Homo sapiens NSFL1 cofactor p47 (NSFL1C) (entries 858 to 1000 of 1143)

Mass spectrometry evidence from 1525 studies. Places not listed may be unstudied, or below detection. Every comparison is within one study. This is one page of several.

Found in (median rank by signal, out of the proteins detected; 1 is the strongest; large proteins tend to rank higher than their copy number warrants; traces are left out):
* imBMEP-A cells  rank 2200 of 3500 (1 study)
* intermediate monocytes  rank 2400 of 4100 (1 study)
* olfactory mucosa  rank 2200 of 3300 (1 study)
* THP-1 macrophages (Homo sapiens with Vaccinia virus)  rank 3300 of 7200 (1 study)
* proximal tubular epithelial cells  rank 3200 of 6400 (1 study)
* CA1 region of hippocampus  rank 2900 of 5300 (1 study)
* HLE-B3 cells  rank 2900 of 4600 (1 study)

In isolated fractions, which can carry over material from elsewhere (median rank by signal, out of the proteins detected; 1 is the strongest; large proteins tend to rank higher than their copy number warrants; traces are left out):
* stomach, ultrafiltrate below 10 kDa  rank 150 of 1700 (1 study)
* brain white matter, myelin  rank 270 of 4600 (1 study)
* endothelial cell-pericyte junctions, cell-cell junctions  rank 100 of 630 (1 study)
* fibroblasts, cytosol  rank 360 of 6100 (1 study)
* LS1034 cells, culture medium  rank 350 of 5700 (1 study)
* Huh7 cells, cytoplasm  rank 360 of 5700 (1 study)
* hemodialysis filter membrane eluate, eluate  rank 150 of 1000 (1 study)
* DOK cells, migrasomes  rank 230 of 2300 (1 study)
* fibroblasts, cytosol (Homo sapiens with Murine respirovirus)  rank 380 of 5900 (1 study)
* red blood cells, membranes  rank 180 of 1100 (1 study)
* Huh7 cells, culture medium  rank 200 of 1400 (1 study)
* U937 cells, culture medium  rank 260 of 2100 (1 study)
* hippocampus, lysis buffer extract  rank 390 of 4300 (1 study)
* BxPC-3 cells, culture medium  rank 300 of 2600 (1 study)
* frontal cortex, sarkosyl-insoluble fraction  rank 160 of 720 (1 study)
* PANC-1 cells, culture medium  rank 330 of 2800 (1 study)
* MDA-MB-231 cells, cytosol  rank 400 of 4200 (1 study)
* retina, lysis buffer extract  rank 410 of 4400 (1 study)
* iPSC-derived motor neurons, synaptosomes  rank 370 of 3300 (1 study)
* colorectal cancer cell lines, culture medium  rank 450 of 4100 (1 study)
* hippocampus, RIPA buffer extract  rank 480 of 4200 (1 study)
* HNSCC cell lines, culture medium  rank 430 of 3000 (1 study)
* HEK293 cells, soluble fraction  rank 530 of 4300 (1 study)
* HBEC34-KT cells, culture medium  rank 300 of 1400 (1 study)
* MDA-MB-231 cells, membranes  rank 540 of 4300 (1 study)
* BEAS-2B cells, cytoplasm  rank 510 of 3800 (1 study)
* OE21 cells, culture medium  rank 290 of 1200 (1 study)
* retina, RIPA buffer extract  rank 580 of 4600 (1 study)
* HCT116 cells, cytoplasm  rank 480 of 3000 (2 studies, 300 to 650)
* HEK293 cells, culture medium  rank 440 of 2500 (1 study)
* NCI-H2081 cells, culture medium  rank 330 of 1400 (1 study)
* HEK293F cells, cytosol  rank 480 of 2900 (1 study)
* HEK293 cells, cytosol  rank 540 of 3500 (1 study)
* myotubes, culture medium  rank 460 of 2500 (1 study)
* blood, depleted of abundant proteins  rank 310 of 1100 (1 study)
* K562 cells, NP-40-soluble fraction  rank 690 of 5400 (1 study)
* SW480 cells, culture medium  rank 670 of 5100 (1 study)
* cancer-associated fibroblasts, culture medium  rank 610 of 4100 (1 study)
* pancreatic cancer cell lines, culture medium  rank 620 of 4100 (1 study)
* MDS-L cells, nucleus  rank 470 of 2400 (1 study)
* lung cancer cell lines, culture medium  rank 640 of 4100 (1 study)
* breast cancer cell lines, culture medium  rank 380 of 1500 (1 study)
* pancreatic ductal adenocarcinoma cells, secretome  rank 580 of 3100 (1 study)
* iPSC-derived astrocytes, culture medium  rank 580 of 3100 (1 study)
* HEK293T cells, REEP5-positive ER membrane vesicles  rank 640 of 3700 (1 study)
* HaCaT cells, culture medium  rank 380 of 1300 (1 study)
* retinal pigment epithelium, mitochondria-enriched fraction  rank 690 of 4100 (1 study)
* HPDE cells, culture medium  rank 490 of 2000 (1 study)
* glioblastoma cells, culture medium  rank 540 of 2300 (2 studies, 370 to 700)
* iPSC-derived cardiomyocytes, culture medium  rank 450 of 1500 (1 study)
* MIA PaCa-2 cells, culture medium  rank 590 of 2600 (2 studies, 560 to 610)
* seminal plasma, extracellular vesicles  rank 550 of 2200 (1 study)
* engineered vascular tissue, soluble extract  rank 1100 of 8100 (1 study)
* MDA-MB-231 cells, culture medium  rank 620 of 2800 (2 studies, 450 to 800)
* naive pluripotent stem cells, chromatin  rank 880 of 5600 (1 study)
* fetal cortex cerebroids, cellular CHAPS-soluble fraction  rank 620 of 2700 (1 study)
* THP-1 cells, culture medium  rank 530 of 2000 (1 study)
* MDA-MB-468 cells, culture medium  rank 590 of 2400 (1 study)
* HUVEC, culture medium  rank 670 of 3100 (1 study)
* COLO 205 cells, culture medium  rank 580 of 2200 (1 study)
* HS-5 cells, culture medium  rank 560 of 1900 (1 study)
* HEK293F cells, cytoplasm  rank 970 of 5700 (1 study)
* HIPEC cells, extracellular vesicles (Homo sapiens with Human betaherpesvirus 5)  rank 630 of 2300 (1 study)
* HCT116 cells, culture medium  rank 660 of 2500 (1 study)
* HEK293T cells, microsomes  rank 1100 of 6400 (1 study)
* kidney organoids, cellular fraction  rank 890 of 4100 (1 study)
* cerebral cortex, synaptoneurosomes  rank 1000 of 5400 (1 study)
* MEG-01 cells, secretome  rank 690 of 2300 (1 study)
* foreskin fibroblasts, cytoplasm  rank 1100 of 5900 (1 study)
* K562 cells, lysosomal insoluble fraction  rank 880 of 3600 (1 study)
* HEK293 cells, nucleoplasm  rank 880 of 3400 (1 study)
* iPSC-derived astrocytes, extracellular vesicles  rank 970 of 3600 (1 study)
* nasal epithelial cells, mucus  rank 1000 of 4000 (1 study)
* angular gyrus, sarkosyl-insoluble fraction  rank 1400 of 7500 (1 study)
* IMR-90 cells, soluble fraction  rank 1400 of 7100 (1 study)
* BEAS-2B cells, nucleus  rank 1000 of 3600 (1 study)
* iPSC-derived astrocytes, extracellular vesicles (Homo sapiens with JC polyomavirus)  rank 1100 of 3600 (1 study)
* bronchial epithelial cells, mucus  rank 1100 of 4000 (1 study)
* A549 cells, early endosomes (Homo sapiens with Influenza A virus)  rank 1600 of 7400 (1 study)
* neuroblastoma xenograft, plasma membrane  rank 1300 of 4500 (1 study)
* A549 cells, late endosomes (Homo sapiens with Influenza A virus)  rank 1700 of 7200 (1 study)

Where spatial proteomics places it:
* cytosol  U2OS cells, NCI-H2009 cells, HEK293 cells, HaCaT cells, CFBE41o- cells, A549 cells

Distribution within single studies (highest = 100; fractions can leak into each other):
* haematopoietic and lymphoid cancer cell lines 100, thyroid cancer cells 91, urinary tract cancer cells 88, prostate cancer cell lines 76, down to upper aerodigestive tract cancer cell lines 38
* HCC1954 cells 100, HCC1569 cells 93, HCC1937 cells 92, BT-549 cells 76, down to LCC2 cells 47
* HCC38 cells 100, BT-20 cells 66, HCC1419 cells 61, T47D cells 58, down to MCF7 cells 41
* SCC61 cells 100, JSQ-3 cells 27, SQ20B cells 22
* Caki-2 cells 100, ECRF24 cells 96, ACHN cells 60, Caki-1 cells 43, down to A-498 cells 37
* U-937 cells 100, UT-7 cells 84, NB4 cells 79, PL-21 cells 71, down to ML-2 cells 18
* SK-MEL-3 cells 100, RPMI-7951 cells 82, SH-4 cells 72, G-361 cells 63, down to SK-MEL-1 cells 31
* TT cells 100, COR-L24 cells 47, KYSE-270 cells 29, SU.86.86 cells 20
* 2102Ep cells 100, embryonic stem cells 57, foreskin fibroblasts 36
* HFE cells 100, MKN cells 43, NUGC cells 32
* HUVEC 100, iPSC-derived endothelial cells 54, induced pluripotent stem cells 32
* fractions of trophectoderm stem cells: whole 100, extracellular vesicles 38
* CAL-33 cells 100, Jurkat cells 52, SK-N-AS cells 51, HEK293T cells 42
* HLE cells 100, Huh7 cells 90, HuH-6 cells 88, HLF cells 67, down to PLC/PRF/5 cells 32
* PANC-1 cells 100, Panc 10.05 cells 67, MIA PaCa-2 cells 59, HPAC cells 58, down to AsPC-1 cells 35
* U2OS cells 100, GAMG cells 91, A549 cells 85, RKO cells 80, down to MCF7 cells 27
* HLE cells 100, Huh7 cells 91, Huh-6 cells 88, PH5CH-LTm cells 67, down to PLC/PRF/5 cells 32
* GIN31 cells 100, GIN8 cells 85, GIN28 cells 63
* PANC-1 cells 100, PANC-1 and stellate cell co-culture 87, pancreatic stellate cells 16
* CaOV3 cells 100, JHOC-5 cells 83, IGROV1 cells 76, SK-OV-3 cells 74, down to KURAMOCHI cells 24
* red blood cells 100, reticulocytes 54, bone marrow reticulocytes 36
* fractions of neural stem cells: cytosol 100, whole 93, nucleus 21
* BT-549 cells 100, MDA-MB-231 cells 62, MCF10A cells 39
* fractions of HEK293T cells: whole 100, REEP5-positive ER membrane vesicles 88, microsomes 54
* fractions of HEK293T cells: whole 100, microsomes 55, SEC61b-positive ER membrane vesicles 44

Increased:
* dBET6-resistant vs parental, in human A1847 ovarian cancer cells: 1.7× (n=4)
* 24 h after induction vs uninduced, both DMSO vehicle, in chromatin fraction of human BLaER1 cells: 2.1× (n=3)
* activated platelet-rich plasma vs platelet-poor plasma, in blood plasma fractions of elderly patients after depletion of abundant proteins: 25× (n=32)
* 7 days storage vs immediate processing, citrate tube, in large extracellular vesicles isolated from blood plasma of healthy adults: 32× (n=3)
* BT-549 triple-negative breast cancer cells vs non-tumorigenic MCF-10A cells, in human BT-549 breast cancer cells vs human MCF-10A breast epithelial cells: 2.5× (n=9)
* SARS-CoV-2 infection (24 h) vs mock, in human Calu-3 cells: 1.7× (n=3)
* day 43 vs day 0 of differentiation, in human cerebral organoids derived from stem cells: 1.3× (n=4)
* day 70 vs day 0 of differentiation, in human cerebral organoids derived from stem cells: 1.6× (n=4)
* day 120 vs day 0 of differentiation, in human cerebral organoids derived from stem cells: 1.5× (n=4)
* 0.1% blood spike-in vs no blood, in cerebrospinal fluid from human donors: 2.8× (n=4)
* 1% blood spike-in vs no blood, in cerebrospinal fluid from human donors: 15× (n=4)
* cortical organoids (IDMA medium) vs undifferentiated iPSCs, in 10-week cortical organoids differentiated from human induced pluripotent stem cells vs human induced pluripotent stem cells (UCLiOO017-A-1 line): 1.6× (n=3)
* CHIP knockout vs wild type, both with DMSO, in human cultured cell line: 1.8× (n=3)
* CHIP knockout vs wild type, both treated with 17-AAG, in human cultured cell line: 2.3× (n=3)
* 14 days of differentiation (PBS) vs undifferentiated, in human neural stem cells differentiated in culture for 14 days vs human neural stem cells in culture: 1.5× (n=3)
* invasive carcinoma vs FOXJ1-negative epithelium, in laser-microdissected epithelial cells from human fallopian tube lesions and high-grade serous carcinoma: 1.8× (n=6)
* Httex1 72Q vs Httex1 16Q, in urea-soluble insoluble fraction of human HEK293 cells transfected with huntingtin exon 1 constructs: 3.4× (n=3)
* LYSET knockout vs wild type, in lysosomes purified from human HEK293T cells: 2.3× (n=3)
* HNF4A DNA-binding domain deletion vs wild type, at day 9, in hepatic progenitor cells (day 9 of differentiation) derived from human embryonic stem cells: 1.6× (n=4)
* HNF4A DNA-binding domain deletion vs wild type, at day 16, in immature hepatocytes (day 16 of differentiation) derived from human embryonic stem cells: 1.6× (n=4)
* day 8 vs day 0 of neuronal differentiation, in H9 human embryonic stem cells differentiating into induced neurons by NGN2 induction: 1.5× (n=2)
* day 10 vs day 0 of neuronal differentiation, in H9 human embryonic stem cells differentiating into induced neurons by NGN2 induction: 1.6× (n=2)
* Crohn's disease vs healthy control, in intestinal biopsies (ileum or colon) from newly diagnosed, treatment-naive patients and healthy controls: 1.7× (n=67)
* day 14 of neuronal differentiation vs undifferentiated iPSCs, in human KOLF2.1J iPSCs differentiated into neurons in culture: 1.7× (n=5)
* day 21 of neuronal differentiation vs undifferentiated iPSCs, in human KOLF2.1J iPSCs differentiated into neurons in culture: 1.6× (n=5)
* day 28 of neuronal differentiation vs undifferentiated iPSCs, in human KOLF2.1J iPSCs differentiated into neurons in culture: 1.6× (n=5)
* ATP6V1E1 knockdown vs non-targeting control, in lysosomes isolated by Lyso-IP from human K562 CRISPRi cells (total lysosomal extract): 1.8× (n=3)
* chromophobe renal cell carcinoma tumour vs adjacent healthy kidney tissue, in adjacent non-tumour kidney tissue from patients with chromophobe renal cell carcinoma: 1.6× (n=10)
* differentiation day 4 (96 h) vs proliferating myoblasts (day -1), in immortalized human KM155C25 skeletal muscle satellite cells: 1.4× (n=3)